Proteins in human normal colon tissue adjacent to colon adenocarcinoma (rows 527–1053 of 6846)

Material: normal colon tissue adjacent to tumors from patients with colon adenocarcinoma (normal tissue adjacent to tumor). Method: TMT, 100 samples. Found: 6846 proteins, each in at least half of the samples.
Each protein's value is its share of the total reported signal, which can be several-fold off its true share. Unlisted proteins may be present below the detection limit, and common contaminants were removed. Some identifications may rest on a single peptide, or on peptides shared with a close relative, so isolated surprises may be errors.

527. ATP6V1B2: 0.034%
528. STOM: 0.034%
529. ATP5F1E: 0.034%
530. LAMB1: 0.033%
531. GFPT1: 0.033%
532. RALY: 0.033%
533. APOC1: 0.033%
534. DYNC1LI1: 0.033%
535. LAMA4: 0.033%
536. C4BPA: 0.033%
537. GPA33: 0.033%
538. EIF4A1: 0.033%
539. RPS29: 0.033%
540. PSMA7: 0.033%
541. NDUFA4: 0.033%
542. PGRMC1: 0.033%
543. SSBP1: 0.033%
544. ELN: 0.032%
545. CTNND1: 0.032%
546. TSPO: 0.032%
547. ATP5ME: 0.032%
548. PLA2G2A: 0.032%
549. CTTN: 0.032%
550. PSAP: 0.032%
551. CD151: 0.032%
552. H2AC21: 0.032%
553. ARL6IP5: 0.032%
554. CYC1: 0.032%
555. HMGN2: 0.032%
556. MYH14: 0.032%
557. KANK2: 0.032%
558. EPPK1: 0.032%
559. ARF4: 0.032%
560. COPA: 0.032%
561. ITIH2: 0.032%
562. NDUFB10: 0.031%
563. FAM162A: 0.031%
564. DDOST: 0.031%
565. PSMA5: 0.031%
566. YWHAH: 0.031%
567. LMAN1: 0.031%
568. SDHB: 0.031%
569. KTN1: 0.031%
570. LRRC59: 0.031%
571. PLG: 0.031%
572. PPA2: 0.031%
573. ETHE1: 0.031%
574. H1-10: 0.031%
575. AMBP: 0.031%
576. RPL35: 0.031%
577. ENSG00000183684: 0.031%
578. NPEPPS: 0.031%
579. RPS24: 0.031%
580. APOB: 0.031%
581. SERPING1: 0.031%
582. H2AX: 0.031%
583. APEX1: 0.03%
584. GLOD4: 0.03%
585. CAPG: 0.03%
586. TUBA4A: 0.03%
587. PSMA4: 0.03%
588. C1QBP: 0.03%
589. CMBL: 0.03%
590. RAB2A: 0.03%
591. SNRPD3: 0.03%
592. SDHA: 0.03%
593. NDUFAB1: 0.03%
594. RAB7A: 0.03%
595. ITIH1: 0.03%
596. CTSB: 0.029%
597. CTNNB1: 0.029%
598. RAB1B: 0.029%
599. UQCRB: 0.029%
600. CTNNA1: 0.029%
601. BAG2: 0.029%
602. GSTK1: 0.029%
603. ENSG00000153113: 0.029%
604. CKAP4: 0.029%
605. ERH: 0.029%
606. CNDP2: 0.029%
607. GRHPR: 0.029%
608. MFAP2: 0.029%
609. NANS: 0.029%
610. ENSG00000198788: 0.029%
611. PFKL: 0.029%
612. AKAP12: 0.029%
613. KHDRBS1: 0.029%
614. PGAM1: 0.029%
615. ARCN1: 0.029%
616. VAT1: 0.029%
617. NID2: 0.029%
618. VDAC3: 0.028%
619. DSP: 0.028%
620. ERP29: 0.028%
621. ALDH9A1: 0.028%
622. HMGA1: 0.028%
623. HNRNPF: 0.028%
624. ERP44: 0.028%
625. CAPN2: 0.028%
626. SLC25A4: 0.028%
627. PNP: 0.028%
628. COPB1: 0.028%
629. LIMS1: 0.028%
630. PSMB1: 0.028%
631. DDX39B: 0.028%
632. HLA-A: 0.028%
633. RPN2: 0.028%
634. MANF: 0.028%
635. RTCB: 0.028%
636. MLEC: 0.028%
637. LIMA1: 0.028%
638. AIFM1: 0.028%
639. FBL: 0.027%
640. DBI: 0.027%
641. GNG12: 0.027%
642. IGKV3-20: 0.027%
643. SRSF2: 0.027%
644. HSD17B12: 0.027%
645. LAMP1: 0.027%
646. TRIM28: 0.027%
647. ATP2A2: 0.027%
648. PLS3: 0.027%
649. TPPP3: 0.027%
650. SSB: 0.027%
651. CHCHD3: 0.027%
652. COL18A1: 0.027%
653. FABP4: 0.027%
654. F2: 0.027%
655. ANP32B: 0.027%
656. CRYZ: 0.027%
657. AK2: 0.027%
658. ATIC: 0.026%
659. PGM1: 0.026%
660. HNRNPA0: 0.026%
661. SVIL: 0.026%
662. ILF2: 0.026%
663. ITLN1: 0.026%
664. LGALS3BP: 0.026%
665. RAB14: 0.026%
666. LRPPRC: 0.026%
667. VPS35: 0.026%
668. PLAA: 0.026%
669. NDRG1: 0.026%
670. ACADS: 0.026%
671. HINT1: 0.026%
672. COL5A1: 0.026%
673. CHMP4B: 0.026%
674. PCK2: 0.026%
675. TNXB: 0.026%
676. SYNCRIP: 0.026%
677. PPA1: 0.026%
678. CNN3: 0.026%
679. TMEM109: 0.026%
680. SERPINF2: 0.026%
681. MED14: 0.026%, found in 89 of 100
682. SBDS: 0.025%
683. SNX3: 0.025%
684. CRIP2: 0.025%
685. AKR1A1: 0.025%
686. HSPA4: 0.025%
687. MZB1: 0.025%
688. A1BG: 0.025%
689. HYOU1: 0.025%
690. SRSF7: 0.025%
691. COX7B: 0.025%
692. NDUFS1: 0.025%
693. CLTA: 0.025%
694. KHSRP: 0.025%
695. SEC22B: 0.025%
696. SLC4A1: 0.025%
697. IDH3A: 0.025%
698. SNRPD2: 0.024%
699. STAT1: 0.024%
700. MTHFD1: 0.024%
701. SERPINB6: 0.024%
702. SRP9: 0.024%
703. GNB1: 0.024%
704. HK1: 0.024%
705. SAMHD1: 0.024%
706. VCAN: 0.024%
707. LMF1: 0.024%
708. PDLIM5: 0.024%
709. COPB2: 0.024%
710. PSMB3: 0.024%
711. GMDS: 0.024%
712. HRG: 0.024%
713. SNRPG: 0.024%
714. PURB: 0.024%
715. HNRNPDL: 0.024%
716. MYO1D: 0.024%
717. EHD1: 0.024%
718. SERPINF1: 0.024%
719. AK3: 0.024%
720. SCCPDH: 0.024%
721. UBA52: 0.024%
722. GNB2: 0.024%
723. NUCKS1: 0.024%
724. PLIN3: 0.024%
725. NPTN: 0.024%
726. MFAP4: 0.024%
727. PDXDC1: 0.024%
728. PRKAR1A: 0.024%
729. CALU: 0.024%
730. RAD23B: 0.023%
731. FUNDC2: 0.023%
732. PDLIM4: 0.023%
733. C9: 0.023%
734. GLO1: 0.023%
735. APOA4: 0.023%
736. NNT: 0.023%
737. TYMP: 0.023%
738. S100A12: 0.023%
739. SND1: 0.023%
740. SRP14: 0.023%
741. APRT: 0.023%
742. MPO: 0.023%
743. PPP1R12A: 0.023%
744. PDHA1: 0.023%
745. RAP1B: 0.023%
746. EPRS1: 0.023%
747. DCTN2: 0.023%
748. HNRNPR: 0.023%
749. CD55: 0.023%
750. ALDH18A1: 0.023%
751. DARS1: 0.023%
752. CNBP: 0.023%
753. DDAH2: 0.023%
754. RPL26: 0.023%
755. OXCT1: 0.022%
756. OLA1: 0.022%
757. FBLN5: 0.022%
758. GPD1L: 0.022%
759. DYNLL2: 0.022%
760. HUWE1: 0.022%
761. HNRNPH3: 0.022%
762. EPB41L2: 0.022%
763. SRSF1: 0.022%
764. PSMB8: 0.022%
765. ENSG00000120802: 0.022%
766. SLC25A1: 0.022%
767. CAND1: 0.022%
768. UCHL1: 0.022%
769. GLIPR2: 0.022%
770. EPHX1: 0.022%
771. EIF3A: 0.022%
772. NUTF2: 0.022%
773. PAICS: 0.022%
774. SLC25A24: 0.022%
775. RPL36: 0.022%
776. DAP: 0.022%
777. SPCS2: 0.022%
778. ENSG00000173369: 0.022%
779. CYRIB: 0.021%
780. YBX1: 0.021%
781. EIF4G1: 0.021%
782. C1QC: 0.021%
783. RPS15: 0.021%
784. TBCA: 0.021%
785. PLS1: 0.021%
786. CDH1: 0.021%
787. ATL3: 0.021%
788. LMF2: 0.021%
789. PSMB4: 0.021%
790. AP2M1: 0.021%
791. TECR: 0.021%
792. CD99: 0.021%
793. CLTB: 0.021%
794. PURA: 0.021%
795. ACO1: 0.021%
796. FLII: 0.021%
797. TOMM70: 0.021%
798. NCAM1: 0.021%
799. DDX1: 0.021%
800. ATP5PF: 0.021%
801. CES1: 0.021%
802. ESYT1: 0.021%
803. ARPC4: 0.021%
804. G3BP1: 0.021%
805. CNN2: 0.021%
806. FAU: 0.02%
807. UBE2L3: 0.02%
808. KBTBD3: 0.02%, found in 97 of 100
809. DLAT: 0.02%
810. PRKDC: 0.02%
811. GNG5: 0.02%
812. STOML2: 0.02%
813. RAB5C: 0.02%
814. PDHB: 0.02%
815. NIPSNAP2: 0.02%
816. TFF3: 0.02%
817. SNX1: 0.02%
818. GNAO1: 0.02%
819. OLFM4: 0.02%
820. PRPF19: 0.02%
821. TMT1A: 0.02%
822. COPG1: 0.02%
823. HIBCH: 0.02%
824. MT-ATP8: 0.02%
825. GSTM3: 0.02%
826. USO1: 0.02%
827. DDX17: 0.02%
828. CDC37: 0.02%
829. FUBP1: 0.02%
830. DBNL: 0.02%
831. CMPK1: 0.02%
832. TINAGL1: 0.02%
833. PPIF: 0.02%
834. HDGF: 0.02%
835. GRN: 0.02%
836. HNMT: 0.02%
837. PRKAR2A: 0.019%
838. TMED2: 0.019%
839. PPP1CB: 0.019%
840. PSMB2: 0.019%
841. BCLAF1: 0.019%
842. NAMPT: 0.019%
843. GPX3: 0.019%
844. UGT2B17: 0.019%
845. SUCLA2: 0.019%
846. IGHV6-1: 0.019%
847. PKP2: 0.019%
848. RARS1: 0.019%
849. EFEMP1: 0.019%
850. CISD1: 0.019%
851. ME2: 0.019%
852. PFKP: 0.019%
853. AGR3: 0.019%
854. CES2: 0.019%
855. NUMA1: 0.019%
856. BZW1: 0.019%
857. STMN1: 0.019%
858. TARS1: 0.019%
859. PPL: 0.019%
860. ANXA3: 0.019%
861. SERPIND1: 0.019%
862. PSMC6: 0.019%
863. LAD1: 0.019%
864. APOE: 0.019%
865. LMAN2: 0.019%
866. HSPB7: 0.019%
867. CHGA: 0.019%
868. EIF4A2: 0.019%
869. SARS1: 0.019%
870. RBM3: 0.019%
871. PCMT1: 0.019%
872. BSG: 0.019%
873. GSR: 0.019%
874. TPR: 0.019%
875. GATM: 0.019%
876. HSD17B4: 0.019%
877. C4A: 0.019%
878. TM9SF2: 0.019%
879. FUCA1: 0.019%
880. APMAP: 0.019%
881. FUS: 0.019%
882. PDCD4: 0.019%
883. GRPEL1: 0.019%
884. NARS1: 0.019%
885. HNRNPH1: 0.019%
886. JPH2: 0.019%, found in 98 of 100
887. PRTN3: 0.019%
888. DUSP3: 0.019%
889. MMP12: 0.019%
890. MAPK1: 0.019%
891. UPF1: 0.019%
892. SKP1: 0.018%
893. PCNA: 0.018%
894. THY1: 0.018%
895. ADARB1: 0.018%
896. NAXE: 0.018%
897. PSMB6: 0.018%
898. RPL37: 0.018%
899. MTCH2: 0.018%
900. TUBGCP6: 0.018%, found in 88 of 100
901. SNU13: 0.018%
902. SRP72: 0.018%
903. FARSB: 0.018%
904. GLUD1: 0.018%
905. RPL38: 0.018%
906. DSG2: 0.018%
907. FSCN1: 0.018%
908. DNAJA2: 0.018%
909. CPNE3: 0.018%
910. ARMC8: 0.018%, found in 93 of 100
911. TFG: 0.018%
912. AARS1: 0.018%
913. RAP1A: 0.018%
914. CACYBP: 0.018%
915. GNAI2: 0.018%
916. ENSG00000196531: 0.018%
917. MAP1B: 0.018%
918. USP5: 0.018%
919. APEH: 0.018%
920. EMD: 0.018%
921. TRAP1: 0.018%
922. POTEF: 0.018%
923. ARPC1B: 0.018%
924. HSD11B2: 0.018%
925. GGH: 0.018%
926. GPD2: 0.018%
927. SORD: 0.018%
928. FKBP3: 0.018%
929. PTPA: 0.018%
930. GDI1: 0.018%
931. GOT1: 0.018%
932. PRDX4: 0.018%
933. ATP1B3: 0.018%
934. MTPN: 0.018%
935. ABHD14B: 0.018%
936. NDUFA8: 0.018%
937. KCTD12: 0.017%
938. RAB5B: 0.017%
939. SULT1B1: 0.017%
940. ACADM: 0.017%
941. LANCL1: 0.017%
942. PSMD11: 0.017%
943. DLG1: 0.017%
944. PARP1: 0.017%
945. TSN: 0.017%
946. STT3A: 0.017%
947. RTRAF: 0.017%
948. USP14: 0.017%
949. HDLBP: 0.017%
950. GYG1: 0.017%
951. AZU1: 0.017%
952. SNRPD1: 0.017%
953. TPD52L2: 0.017%
954. TRA2B: 0.017%
955. HLA-DRA: 0.017%
956. NSFL1C: 0.017%
957. COMT: 0.017%
958. EML4: 0.017%
959. BTF3: 0.017%
960. SURF4: 0.017%
961. RNPEP: 0.017%
962. TAF15: 0.017%
963. PFKM: 0.017%
964. OGDH: 0.017%
965. NIBAN1: 0.017%
966. PSMB9: 0.017%
967. SLC25A11: 0.017%
968. BDH1: 0.017%
969. VAPB: 0.017%
970. COL5A3: 0.017%
971. PACSIN2: 0.017%
972. HAGH: 0.017%
973. ACSL5: 0.017%
974. SRP68: 0.017%
975. ALDH6A1: 0.017%
976. THRAP3: 0.017%
977. EIF3B: 0.017%
978. TUBB6: 0.017%
979. CEACAM7: 0.017%
980. TXNL1: 0.017%
981. DYNC1I2: 0.017%
982. PLP2: 0.017%
983. HIBADH: 0.017%
984. DDAH1: 0.016%
985. KARS1: 0.016%
986. SSR4: 0.016%
987. NIBAN2: 0.016%
988. SUMO2: 0.016%
989. HSD17B11: 0.016%
990. IGLV3-19: 0.016%
991. FASN: 0.016%
992. IGHV3-7: 0.016%
993. PPP6R1: 0.016%
994. NPC2: 0.016%
995. ABLIM1: 0.016%
996. GPX1: 0.016%
997. DDX3X: 0.016%
998. IVD: 0.016%
999. PYCARD: 0.016%
1000. NDUFS8: 0.016%
1001. TFAM: 0.016%
1002. NDUFA5: 0.016%
1003. AGT: 0.016%
1004. DNAJB1: 0.016%
1005. VPS29: 0.016%
1006. AKR7A2: 0.016%
1007. BAZ1B: 0.016%
1008. NASP: 0.016%
1009. NSF: 0.016%
1010. PDGFRB: 0.016%
1011. RPS10: 0.016%
1012. EFHD2: 0.016%
1013. NCOA4: 0.016%, found in 56 of 100
1014. DDX5: 0.016%
1015. LBR: 0.016%
1016. PGLS: 0.016%
1017. TMED9: 0.016%
1018. EDF1: 0.016%
1019. TAPBP: 0.016%
1020. ASAH1: 0.016%
1021. SNX6: 0.016%
1022. HDGFL3: 0.016%
1023. CTSC: 0.016%
1024. CYBB: 0.016%
1025. ENTPD5: 0.016%
1026. CSDE1: 0.016%
1027. SPTA1: 0.016%
1028. RAC1: 0.016%
1029. EIF2S1: 0.016%
1030. PSMC4: 0.016%
1031. NDUFB4: 0.016%
1032. GARS1: 0.016%
1033. FAM3D: 0.016%
1034. NDUFV1: 0.016%
1035. NDUFA6: 0.016%
1036. HSDL2: 0.016%
1037. NAGK: 0.016%
1038. EIF4E: 0.016%
1039. PSMC3: 0.016%
1040. M6PR: 0.016%
1041. PAPSS2: 0.016%
1042. ATP6V1A: 0.015%
1043. POF1B: 0.015%
1044. CNP: 0.015%
1045. PSMD10: 0.015%
1046. NDUFS6: 0.015%
1047. RPL10: 0.015%
1048. ALDH3A2: 0.015%
1049. CTSZ: 0.015%
1050. COL15A1: 0.015%
1051. EXOSC7: 0.015%
1052. SSR1: 0.015%
1053. SLC12A2: 0.015%